Large ribosomal subunit protein mL49 (A0A0D9R5P2), Chlorocebus sabaeus

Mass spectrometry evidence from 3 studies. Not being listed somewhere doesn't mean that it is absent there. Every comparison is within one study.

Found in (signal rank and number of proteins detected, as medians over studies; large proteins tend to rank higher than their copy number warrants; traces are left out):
- COS-7 cells  no. 2600 of 7900 (1 study)
- Vero E6 cells (Chlorocebus sabaeus with Severe acute respiratory syndrome coronavirus 2)  no. 2900 of 5200 (2 studies, 2800 to 3100)
- Vero E6 cells  no. 3200 of 6100 (1 study)